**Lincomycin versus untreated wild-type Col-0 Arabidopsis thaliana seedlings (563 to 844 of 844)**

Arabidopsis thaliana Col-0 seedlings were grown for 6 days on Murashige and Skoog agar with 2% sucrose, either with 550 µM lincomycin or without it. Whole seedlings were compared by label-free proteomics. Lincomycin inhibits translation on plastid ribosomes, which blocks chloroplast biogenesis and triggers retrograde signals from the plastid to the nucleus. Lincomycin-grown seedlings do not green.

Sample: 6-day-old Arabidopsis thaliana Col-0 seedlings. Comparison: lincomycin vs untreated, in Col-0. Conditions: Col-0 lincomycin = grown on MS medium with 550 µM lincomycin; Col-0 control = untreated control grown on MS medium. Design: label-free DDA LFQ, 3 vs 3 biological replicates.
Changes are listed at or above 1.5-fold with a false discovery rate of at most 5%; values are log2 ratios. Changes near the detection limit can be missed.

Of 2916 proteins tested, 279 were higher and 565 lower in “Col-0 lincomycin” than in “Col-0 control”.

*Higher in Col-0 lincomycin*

| gene | protein | log2 fold change | same direction in |
| --- | --- | --- | --- |
| PER72 | Peroxidase 72 | +0.7 | 3/3 |
| GRXC2 | Glutaredoxin-C2 | +0.7 | 3/3 |
| FKBP12 | Peptidyl-prolyl cis-trans isomerase FKBP12 | +0.7 | 3/3 |
| SSL9 | Protein STRICTOSIDINE SYNTHASE-LIKE 9 | +0.7 | 3/3 |
| PVA11 | Vesicle-associated protein 1-1 | +0.7 | 3/3 |
| ATHA2-1 | F17A17.37 protein | +0.7 | 3/3 |
| ACO1 | Aconitate hydratase 1 | +0.7 | 3/3 |
| F13G24.260 | Furry | +0.7 | 3/3 |
| MT-CYB | Cytochrome b | +0.7 | 3/3 |
| PKP2 | Plastidial pyruvate kinase 2 | +0.7 | 3/3 |
| AXX17_At4g43690 | SSD domain-containing protein | +0.7 | 3/3 |
| ACO3 | Aconitate hydratase 3, mitochondrial | +0.7 | 3/3 |
| NAD-ME2 | NAD-dependent malic enzyme 2, mitochondrial | +0.7 | 3/3 |
| GDH2 | Glutamate dehydrogenase 2 | +0.7 | 3/3 |
| At5g47890 | NADH dehydrogenase [ubiquinone] 1 alpha subcomplex subunit 2 | +0.7 | 3/3 |
| APX1 | L-ascorbate peroxidase 1, cytosolic | +0.7 | 3/3 |
| NAD9 | NADH dehydrogenase [ubiquinone] iron-sulfur protein 3 | +0.7 | 3/3 |
| CYC1-1 | Cytochrome c1 1, heme protein, mitochondrial | +0.7 | 3/3 |
| FUM1/FUM2 | Fumarate hydratase 1, mitochondrial | +0.6 | 3/3 |
| PER32 | Peroxidase 32 | +0.6 | 3/3 |
| PYL1 | Abscisic acid receptor PYL1 | +0.6 | 3/3 |
| At1g33590 | Leucine-rich repeat (LRR) family protein | +0.6 | 3/3 |
| FBA3 | Fructose-bisphosphate aldolase 3, chloroplastic | +0.6 | 3/3 |
| At1g09310 | T31J12.3 protein | +0.6 | 3/3 |
| VHA-d2 | V-type proton ATPase subunit d2 | +0.6 | 3/3 |
| OST1B | Dolichyl-diphosphooligosaccharide--protein glycosyltransferase subunit 1B | +0.6 | 3/3 |
| SAR1A | Small COPII coat GTPase SAR1A | +0.6 | 3/3 |
| AOC4 | Allene oxide cyclase 4, chloroplastic | +0.6 | 3/3 |
| DL4250W | At4g16450 | +0.6 | 3/3 |
| EMB1144 | Chorismate synthase, chloroplastic | +0.6 | 3/3 |
| GLX1 | Lactoylglutathione lyase GLX1 | +0.6 | 3/3 |
| TUBB9 | Tubulin beta-9 chain | +0.6 | 3/3 |
| ELF5A-2 | Eukaryotic translation initiation factor 5A-2 | +0.6 | 3/3 |
| MLP34 | MLP-like protein 34 | +0.6 | 3/3 |
| At5g14590 | Isocitrate dehydrogenase [NADP], chloroplastic/mitochondrial | +0.6 | 3/3 |
| AGAL3 | Alpha-galactosidase 3 | +0.6 | 3/3 |
| GLPK | Glycerol kinase | +0.6 | 3/3 |
| PGIC | Glucose-6-phosphate isomerase, cytosolic | +0.6 | 3/3 |
| BCAT5 | Branched-chain-amino-acid aminotransferase 5, chloroplastic | +0.6 | 3/3 |
| BGLU21 | Beta-glucosidase 21 | +0.6 | 3/3 |
| CAT3 | Catalase-3 | +0.6 | 3/3 |
| SCPL35 | Serine carboxypeptidase-like 35 | +0.6 | 3/3 |
| CYP18-3 | Peptidyl-prolyl cis-trans isomerase CYP18-3 | +0.6 | 3/3 |
| At4g35850 | Pentatricopeptide repeat-containing protein At4g35850, mitochondrial | +0.6 | 3/3 |

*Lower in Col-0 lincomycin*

| gene | protein name | log2 fold change | same direction in |
| --- | --- | --- | --- |
| RRF | Ribosome-recycling factor, chloroplastic | -2.0 | 3/3 |
| CPX1 | Coproporphyrinogen-III oxidase 1, chloroplastic | -2.0 | 3/3 |
| THIC | Phosphomethylpyrimidine synthase, chloroplastic | -2.0 | 2/2 |
| G6PD1 | Glucose-6-phosphate 1-dehydrogenase 1, chloroplastic | -2.0 | 2/2 |
| STIC2 | Nucleoid-associated protein At2g24020, chloroplastic | -2.0 | 3/3 |
| SYNO | Asparagine--tRNA ligase, chloroplastic/mitochondrial | -2.0 | 3/3 |
| CHLI2 | Magnesium-chelatase subunit ChlI-2, chloroplastic | -2.0 | 3/3 |
| T6H22.14 | Obg-like ATPase 1 | -2.0 | 3/3 |
| CHLI1 | Magnesium-chelatase subunit ChlI-1, chloroplastic | -1.9 | 3/3 |
| FCLY | Farnesylcysteine lyase | -1.9 | 2/2 |
| ZDS1 | Zeta-carotene desaturase, chloroplastic/chromoplastic | -1.9 | 3/3 |
| PAP3 | Probable plastid-lipid-associated protein 3, chloroplastic | -1.9 | 3/3 |
| RCCR | Red chlorophyll catabolite reductase, chloroplastic | -1.9 | 2/2 |
| At4g18810 | At4g18810 | -1.9 | 3/3 |
| At2g37660 | Uncharacterized protein At2g37660, chloroplastic | -1.9 | 3/3 |
| MTG13.11 | Low-density receptor-like protein | -1.9 | 3/3 |
| UGT88A1 | UDP-glycosyltransferase 88A1 | -1.9 | 3/3 |
| UGT75D1 | UDP-glycosyltransferase 75D1 | -1.9 | 3/3 |
| PPOX1 | Protoporphyrinogen oxidase 1, chloroplastic | -1.9 | 3/3 |
| PSRP2 | Small ribosomal subunit protein cS22 | -1.9 | 3/3 |
| TIC55 | Protein TIC 55, chloroplastic | -1.8 | 2/2 |
| AXX17_At3g54270 | Uncharacterized protein | -1.8 | 3/3 |
| GLDP2 | Glycine dehydrogenase (decarboxylating) 2, mitochondrial | -1.8 | 3/3 |
| GWD3 | Phosphoglucan, water dikinase, chloroplastic | -1.8 | 3/3 |
| PDS | 15-cis-phytoene desaturase, chloroplastic/chromoplastic | -1.8 | 3/3 |
| CYP97B3 | Cytochrome P450 97B3, chloroplastic | -1.8 | 3/3 |
| At5g58330 | Malate dehydrogenase [NADP], chloroplastic | -1.8 | 3/3 |
| GLDP1 | Glycine dehydrogenase (decarboxylating) 1, mitochondrial | -1.8 | 3/3 |
| TUFA | Elongation factor Tu, chloroplastic | -1.8 | 3/3 |
| F7F23.11 | GrpE protein homolog | -1.8 | 3/3 |
| CLPC1 | Chaperone protein ClpC1, chloroplastic | -1.8 | 3/3 |
| TRXM2 | Thioredoxin M2, chloroplastic | -1.8 | 3/3 |
| RPS10A | Small ribosomal subunit protein eS10z | -1.8 | 3/3 |
| AXX17_At5g24570 | Protein RETICULATA-RELATED 1, chloroplastic | -1.8 | 3/3 |
| PEX11D | Peroxisomal membrane protein 11D | -1.8 | 3/3 |
| PAP6 | Plastid-lipid-associated protein 6, chloroplastic | -1.7 | 3/3 |
| ASE2 | Amidophosphoribosyltransferase 2, chloroplastic | -1.7 | 3/3 |
| GGPPS1 | Heterodimeric geranylgeranyl pyrophosphate synthase large subunit 1, chloroplastic | -1.7 | 2/2 |
| CLPR4 | ATP-dependent Clp protease proteolytic subunit-related protein 4, chloroplastic | -1.7 | 3/3 |
| FAP1 | Fatty-acid-binding protein 1 | -1.7 | 3/3 |
| GSA2 | Glutamate-1-semialdehyde 2,1-aminomutase 2, chloroplastic | -1.7 | 3/3 |
| SBE2.2 | 1,4-alpha-glucan-branching enzyme 2-2, chloroplastic/amyloplastic | -1.7 | 3/3 |
| TIM | Triosephosphate isomerase, chloroplastic | -1.7 | 3/3 |
| CP33C | RNA-binding (RRM/RBD/RNP motifs) family protein | -1.7 | 3/3 |
| At2g27680 | At2g27680/F15K20.22 | -1.7 | 3/3 |
| DSP4 | Phosphoglucan phosphatase DSP4, chloroplastic | -1.7 | 2/2 |
| PHT2-1 | Inorganic phosphate transporter 2-1, chloroplastic | -1.6 | 2/2 |
| BAS1 | 2-Cys peroxiredoxin BAS1, chloroplastic | -1.6 | 3/3 |
| CP33 | RNA-binding protein CP33, chloroplastic | -1.6 | 3/3 |
| GSA1 | Glutamate-1-semialdehyde 2,1-aminomutase 1, chloroplastic | -1.6 | 3/3 |
| At4g37550 | Acetamidase/Formamidase family protein | -1.6 | 2/2 |
| DXS | 1-deoxy-D-xylulose-5-phosphate synthase, chloroplastic | -1.6 | 3/3 |
| VTC4 | Inositol-phosphate phosphatase | -1.6 | 3/3 |
| CPN60B1 | Chaperonin 60 subunit beta 1, chloroplastic | -1.6 | 3/3 |
| FTSZ1 | Cell division protein FtsZ homolog 1, chloroplastic | -1.6 | 3/3 |
| CP31A | 31 kDa ribonucleoprotein, chloroplastic | -1.6 | 3/3 |
| CPEFG | Elongation factor G, chloroplastic | -1.6 | 3/3 |
| PHS2 | Alpha-glucan phosphorylase 2, cytosolic | -1.6 | 3/3 |
| CYP20-3 | Peptidyl-prolyl cis-trans isomerase CYP20-3, chloroplastic | -1.6 | 3/3 |
| CAC3 | Acetyl-coenzyme A carboxylase carboxyl transferase subunit alpha, chloroplastic | -1.5 | 3/3 |
| PAE2 | Proteasome subunit alpha type-5-B | -1.5 | 2/2 |
| SKL1 | Probable inactive shikimate kinase like 1, chloroplastic | -1.5 | 2/2 |
| At3g58140 | Phenylalanine--tRNA ligase, chloroplastic/mitochondrial | -1.5 | 3/3 |
| OASB | Cysteine synthase, chloroplastic/chromoplastic | -1.5 | 3/3 |
| RPP1B | Large ribosomal subunit protein P1z | -1.5 | 2/2 |
| DIT2-1 | Dicarboxylate transporter 2.1, chloroplastic | -1.5 | 3/3 |
| CLPP3 | ATP-dependent Clp protease proteolytic subunit 3, chloroplastic | -1.5 | 3/3 |
| GRXS12 | Monothiol glutaredoxin-S12, chloroplastic | -1.5 | 3/3 |
| SPPA | Serine protease SPPA, chloroplastic | -1.5 | 3/3 |
| CPN60A1 | Chaperonin 60 subunit alpha 1, chloroplastic | -1.5 | 3/3 |
| APG3 | Peptide chain release factor APG3, chloroplastic | -1.5 | 3/3 |
| DAAT | D-amino-acid transaminase, chloroplastic | -1.5 | 3/3 |
| VIPP1 | Membrane-associated protein VIPP1, chloroplastic | -1.5 | 3/3 |
| EMB2738 | GTPase Der | -1.5 | 2/2 |
| SG1 | protein SLOW GREEN 1, chloroplastic | -1.4 | 3/3 |
| At4g15545 | Uncharacterized protein At4g15545 | -1.4 | 2/2 |
| CAD7 | Cinnamyl alcohol dehydrogenase 7 | -1.4 | 2/2 |
| AXX17_At2g07110 | Bifunctional inhibitor/plant lipid transfer protein/seed storage helical domain-containing protein | -1.4 | 3/3 |
| TGD2 | Protein TRIGALACTOSYLDIACYLGLYCEROL 2, chloroplastic | -1.4 | 3/3 |
| FAD6 | Omega-6 fatty acid desaturase, chloroplastic | -1.4 | 3/3 |
| HEMB1 | Delta-aminolevulinic acid dehydratase 1, chloroplastic | -1.4 | 3/3 |
| At2g24580 | Probable sarcosine oxidase | -1.4 | 2/2 |
| KIN14A | Kinesin-like protein KIN-14A | -1.4 | 3/3 |
| At2g30695 | peptidylprolyl isomerase | -1.4 | 3/3 |
| PHS1 | Alpha-glucan phosphorylase 1 | -1.4 | 3/3 |
| CLPR2 | ATP-dependent Clp protease proteolytic subunit-related protein 2, chloroplastic | -1.4 | 3/3 |
| GLB1 | Nitrogen regulatory protein P-II homolog | -1.4 | 3/3 |
| CP29B | RNA-binding protein CP29B, chloroplastic | -1.4 | 3/3 |
| CYP71B2 | Cytochrome P450 71B2 | -1.4 | 3/3 |
| At5g46580 | Pentatricopeptide repeat-containing protein At5g46580, chloroplastic | -1.4 | 3/3 |
| DHS2 | Phospho-2-dehydro-3-deoxyheptonate aldolase 2, chloroplastic | -1.3 | 3/3 |
| At1g33040 | Nascent polypeptide-associated complex subunit alpha-like protein 5 | -1.3 | 3/3 |
| CLPT2 | ATP-dependent Clp protease ATP-binding subunit CLPT2, chloroplastic | -1.3 | 3/3 |
| TOC33 | Translocase of chloroplast 33, chloroplastic | -1.3 | 3/3 |
| P67 | Pentatricopeptide repeat-containing protein At4g16390, chloroplastic | -1.3 | 3/3 |
| DPE1 | 4-alpha-glucanotransferase DPE1, chloroplastic/amyloplastic | -1.3 | 3/3 |
| At4g11175 | Translation initiation factor IF-1, chloroplastic | -1.3 | 2/2 |
| THI1 | Thiamine thiazole synthase, chloroplastic | -1.3 | 3/3 |
| OVA7 | Serine--tRNA ligase, chloroplastic/mitochondrial | -1.3 | 2/2 |
| GSTU5 | Glutathione S-transferase U5 | -1.3 | 3/3 |
| CP29A | 29 kDa ribonucleoprotein, chloroplastic | -1.3 | 3/3 |
| GWD1 | Alpha-glucan water dikinase 1, chloroplastic | -1.3 | 3/3 |
| ISPD | 2-C-methyl-D-erythritol 4-phosphate cytidylyltransferase, chloroplastic | -1.3 | 2/2 |
| PTAC17 | At1g80480 | -1.3 | 3/3 |
| GSTL3 | Glutathione S-transferase L3 | -1.3 | 3/3 |
| TPT | Triose phosphate/phosphate translocator TPT, chloroplastic | -1.3 | 3/3 |
| At1g21440 | At1g21440 | -1.3 | 3/3 |
| GPP2 | (DL)-glycerol-3-phosphatase 2 | -1.3 | 3/3 |
| ATS1 | Glycerol-3-phosphate acyltransferase, chloroplastic | -1.3 | 3/3 |
| EMB1241 | GrpE protein homolog | -1.3 | 3/3 |
| ISPG | 4-hydroxy-3-methylbut-2-en-1-yl diphosphate synthase (ferredoxin), chloroplastic | -1.2 | 3/3 |
| PNP1 | Polyribonucleotide nucleotidyltransferase 1, chloroplastic | -1.2 | 3/3 |
| LPD2 | Dihydrolipoyl dehydrogenase 2, chloroplastic | -1.2 | 3/3 |
| ASN2 | Asparagine synthetase [glutamine-hydrolyzing] 2 | -1.2 | 3/3 |
| GDPDL1 | Glycerophosphodiester phosphodiesterase GDPDL1 | -1.2 | 3/3 |
| PPA6 | Soluble inorganic pyrophosphatase 6, chloroplastic | -1.2 | 3/3 |
| AED3 | Aspartyl protease AED3 | -1.2 | 3/3 |
| PRFB1 | Peptide chain release factor PrfB1, chloroplastic | -1.2 | 2/2 |
| SECA1 | Protein translocase subunit SECA1, chloroplastic | -1.2 | 3/3 |
| SQD1 | UDP-sulfoquinovose synthase, chloroplastic | -1.2 | 3/3 |
| FLA13 | Fasciclin-like arabinogalactan protein 13 | -1.2 | 2/2 |
| At1g33810 | Zinc finger/BTB domain protein | -1.2 | 3/3 |
| UPP | Uracil phosphoribosyltransferase, chloroplastic | -1.2 | 3/3 |
| GRXS16 | Bifunctional monothiol glutaredoxin-S16, chloroplastic | -1.2 | 3/3 |
| At5g38940 | Germin-like protein subfamily 1 member 11 | -1.2 | 2/2 |
| UGT74C1 | UDP-glycosyltransferase 74C1 | -1.2 | 2/2 |
| PDX11 | Pyridoxal 5'-phosphate synthase subunit PDX1.1 | -1.2 | 3/3 |
| PTAC10 | Protein PLASTID TRANSCRIPTIONALLY ACTIVE 10 | -1.2 | 3/3 |
| SEC10a/SEC10b | Exocyst complex component SEC10a | -1.2 | 3/3 |
| VTE3 | 2-methyl-6-phytyl-1,4-hydroquinone methyltransferase, chloroplastic | -1.2 | 3/3 |
| ISPH | 4-hydroxy-3-methylbut-2-enyl diphosphate reductase, chloroplastic | -1.2 | 3/3 |
| AXX17_At1g57060 | (thale cress) hypothetical protein | -1.2 | 3/3 |
| PNSL5 | Photosynthetic NDH subunit of lumenal location 5, chloroplastic | -1.2 | 3/3 |
| YLMG1-1/YLMG1-2 | YlmG homolog protein 1-1, chloroplastic | -1.2 | 3/3 |
| SUFE1 | SufE-like protein 1, chloroplastic/mitochondrial | -1.2 | 3/3 |
| PHOT2 | Phototropin-2 | -1.1 | 3/3 |
| At4g22485 | Bifunctional inhibitor/lipid-transfer protein/seed storage 2S albumin superfamily protein | -1.1 | 3/3 |
| At1g21670 | DPP6 amino-terminal domain protein | -1.1 | 2/2 |
| CLPP4 | ATP-dependent Clp protease proteolytic subunit 4, chloroplastic | -1.1 | 3/3 |
| At1g66430 | Probable fructokinase-6, chloroplastic | -1.1 | 3/3 |
| ISPF | 2-C-methyl-D-erythritol 2,4-cyclodiphosphate synthase, chloroplastic | -1.1 | 3/3 |
| CAT2 | Catalase-2 | -1.1 | 3/3 |
| At1g49750 | At1g49750 | -1.1 | 3/3 |
| SS1 | Starch synthase 1, chloroplastic/amyloplastic | -1.1 | 3/3 |
| EMB2768 | Tyrosine--tRNA ligase, chloroplastic/mitochondrial | -1.1 | 3/3 |
| PPC2 | Phosphoenolpyruvate carboxylase 2 | -1.0 | 3/3 |
| RER4 | Protein RETICULATA-RELATED 4, chloroplastic | -1.0 | 3/3 |
| At1g70730 | Probable phosphoglucomutase, cytoplasmic 2 | -1.0 | 3/3 |
| FSD1 | Superoxide dismutase [Fe] 1, chloroplastic | -1.0 | 3/3 |
| BOU | Mitochondrial carnitine/acylcarnitine carrier-like protein | -1.0 | 3/3 |
| At4g33760 | Aspartate--tRNA ligase, chloroplastic/mitochondrial | -1.0 | 3/3 |
| LAP2 | Leucine aminopeptidase 2, chloroplastic | -1.0 | 3/3 |
| PHOT1 | Phototropin-1 | -1.0 | 3/3 |
| OVA2 | Isoleucine--tRNA ligase, chloroplastic/mitochondrial | -1.0 | 3/3 |
| OVA4 | Tryptophan--tRNA ligase, chloroplastic/mitochondrial | -1.0 | 2/2 |
| PTAC12 | Protein PLASTID TRANSCRIPTIONALLY ACTIVE 12, chloroplastic | -1.0 | 3/3 |
| AHASS2 | Acetolactate synthase small subunit 2, chloroplastic | -1.0 | 3/3 |
| NMT1 | Phosphoethanolamine N-methyltransferase 1 | -1.0 | 3/3 |
| TIC22 | Protein TIC 22, chloroplastic | -1.0 | 3/3 |
| WHY1 | Single-stranded DNA-binding protein WHY1, chloroplastic | -1.0 | 3/3 |
| OTU1 | OVARIAN TUMOR DOMAIN-containing deubiquitinating enzyme 1 | -1.0 | 3/3 |
| At1g67280 | Probable lactoylglutathione lyase, chloroplastic | -1.0 | 3/3 |
| CLPP5 | ATP-dependent Clp protease proteolytic subunit 5, chloroplastic | -1.0 | 3/3 |
| RHON1 | Rho-N domain-containing protein 1, chloroplastic | -1.0 | 3/3 |
| BCCP1 | Biotin carboxyl carrier protein of acetyl-CoA carboxylase 1, chloroplastic | -0.9 | 3/3 |
| FSD2 | Superoxide dismutase [Fe] 2, chloroplastic | -0.9 | 3/3 |
| CCD1 | Carotenoid 9,10(9',10')-cleavage dioxygenase 1 | -0.9 | 3/3 |
| PATL1 | Patellin-1 | -0.9 | 3/3 |
| AKHSDH2 | Bifunctional aspartokinase/homoserine dehydrogenase 2, chloroplastic | -0.9 | 3/3 |
| BLP3 | AT3g56130/F18O21_90 | -0.9 | 3/3 |
| EIF(ISO)4G2 | Eukaryotic translation initiation factor isoform 4G-2 | -0.9 | 3/3 |
| WIN1 | Acetylornithine aminotransferase, chloroplastic/mitochondrial | -0.9 | 3/3 |
| FAD7 | sn-2 acyl-lipid omega-3 desaturase (ferredoxin), chloroplastic | -0.9 | 3/3 |
| At5g13030 | Selenoprotein O | -0.9 | 3/3 |
| HST | Shikimate O-hydroxycinnamoyltransferase | -0.9 | 3/3 |
| OEP37 | Outer envelope pore protein 37, chloroplastic | -0.9 | 3/3 |
| CPN20 | 20 kDa chaperonin, chloroplastic | -0.9 | 3/3 |
| ENODL14 | Early nodulin-like protein 14 | -0.9 | 3/3 |
| SOX | Sulfite oxidase | -0.9 | 3/3 |
| LTA2 | Dihydrolipoyllysine-residue acetyltransferase component 4 of pyruvate dehydrogenase complex, chloroplastic | -0.9 | 3/3 |
| EMB2004 | RNI-like superfamily protein | -0.9 | 3/3 |
| LACS9 | Long chain acyl-CoA synthetase 9, chloroplastic | -0.9 | 3/3 |
| TOC159 | Translocase of chloroplast 159, chloroplastic | -0.8 | 3/3 |
| SVR3 | Putative elongation factor TypA-like SVR3, chloroplastic | -0.8 | 3/3 |
| AHA11/AHA4 | ATPase 11, plasma membrane-type | -0.8 | 3/3 |
| MS2 | 5-methyltetrahydropteroyltriglutamate--homocysteine methyltransferase 2 | -0.8 | 3/3 |
| ABCB19 | ABC transporter B family member 19 | -0.8 | 3/3 |
| HISN2 | Histidine biosynthesis bifunctional protein hisIE, chloroplastic | -0.8 | 3/3 |
| PMAT1 | Phenolic glucoside malonyltransferase 1 | -0.8 | 3/3 |
| PRXIIE | Peroxiredoxin-2E, chloroplastic | -0.8 | 3/3 |
| PK | Pyridoxal kinase | -0.8 | 3/3 |
| SEH | soluble epoxide hydrolase | -0.8 | 3/3 |
| HSP70-7 | Heat shock 70 kDa protein 7, chloroplastic | -0.8 | 3/3 |
| PFP-BETA2 | Pyrophosphate--fructose 6-phosphate 1-phosphotransferase subunit beta 2 | -0.8 | 3/3 |
| GLYR1 | Glyoxylate/succinic semialdehyde reductase 1 | -0.8 | 3/3 |
| MSRB2 | Peptide methionine sulfoxide reductase B2, chloroplastic | -0.8 | 3/3 |
| At4g01037 | Protein WHAT'S THIS FACTOR 1 homolog, chloroplastic | -0.8 | 3/3 |
| HSP70-6 | Heat shock 70 kDa protein 6, chloroplastic | -0.8 | 3/3 |
| CLPP6 | ATP-dependent Clp protease proteolytic subunit 6, chloroplastic | -0.8 | 3/3 |
| CCaP2 | Cytosolic calcium-binding protein 2 | -0.8 | 3/3 |
| MSJ1.9 | 2-nitropropane dioxygenase-like protein | -0.8 | 3/3 |
| WHY3 | Single-stranded DNA-binding protein WHY3, chloroplastic | -0.8 | 3/3 |
| CLMP1 | Protein CLMP1 | -0.8 | 3/3 |
| RNC1 | Ribonuclease III domain-containing protein RNC1, chloroplastic | -0.8 | 3/3 |
| CAC2 | Biotin carboxylase, chloroplastic | -0.8 | 3/3 |
| RPS28A | Small ribosomal subunit protein eS28z/eS28y | -0.8 | 3/3 |
| HSK | Homoserine kinase | -0.8 | 3/3 |
| SPP | Stromal processing peptidase, chloroplastic | -0.7 | 3/3 |
| AHASS1 | Acetolactate synthase small subunit 1, chloroplastic | -0.7 | 3/3 |
| IMDH2 | 3-isopropylmalate dehydrogenase 2, chloroplastic | -0.7 | 3/3 |
| MJK13.11 | AT3g15450/MJK13_11 | -0.7 | 3/3 |
| AKR2A | Ankyrin repeat domain-containing protein 2A | -0.7 | 3/3 |
| At5g19370 | Rhodanese-like/PpiC domain-containing protein 12, chloroplastic | -0.7 | 3/3 |
| CLPC2 | Chaperone protein ClpC2, chloroplastic | -0.7 | 3/3 |
| RNJ | Ribonuclease J | -0.7 | 3/3 |
| ENODL15 | Early nodulin-like protein 15 | -0.7 | 3/3 |
| At1g62640 | Beta-ketoacyl-[acyl-carrier-protein] synthase III, chloroplastic | -0.7 | 3/3 |
| CJD1 | Protein CHLOROPLAST J-LIKE DOMAIN 1, chloroplastic | -0.7 | 3/3 |
| PIP2-1 | Aquaporin PIP2-1 | -0.7 | 3/3 |
| At3g62530 | ARM repeat superfamily protein | -0.7 | 3/3 |
| AXX17_At2g35990 | EMB2799 | -0.7 | 3/3 |
| CLPB3 | Chaperone protein ClpB3, chloroplastic | -0.7 | 3/3 |
| SKU5 | Monocopper oxidase-like protein SKU5 | -0.7 | 3/3 |
| At2g44640 | Expressed protein | -0.6 | 3/3 |
| FDH1 | Formate dehydrogenase, chloroplastic/mitochondrial | -0.6 | 3/3 |
| CLPT1 | ATP-dependent Clp protease ATP-binding subunit CLPT1, chloroplastic | -0.6 | 3/3 |
| RPL13AB | Large ribosomal subunit protein uL13y | -0.6 | 3/3 |
| AKR2B | Ankyrin repeat domain-containing protein 2B | -0.6 | 3/3 |
| UGP1 | UTP--glucose-1-phosphate uridylyltransferase 1 | -0.6 | 3/3 |
| PAT | Bifunctional aspartate aminotransferase and glutamate/aspartate-prephenate aminotransferase | -0.6 | 3/3 |
| OSCA3.1 | Hyperosmolality-gated Ca2+ permeable channel 3.1 | -0.6 | 3/3 |
| NIR1 | Ferredoxin--nitrite reductase, chloroplastic | -0.6 | 3/3 |
| At4g26870 | Aspartate--tRNA ligase 1, cytoplasmic | -0.6 | 3/3 |
| PREP1 | Presequence protease 1, chloroplastic/mitochondrial | -0.6 | 3/3 |
| PATL2 | Patellin-2 | -0.6 | 3/3 |
| At5g06060 | Tropinone reductase homolog At5g06060 | -0.6 | 3/3 |
| TIC110 | Protein TIC110, chloroplastic | -0.6 | 3/3 |
| P5CSA | Delta-1-pyrroline-5-carboxylate synthase A | -0.6 | 3/3 |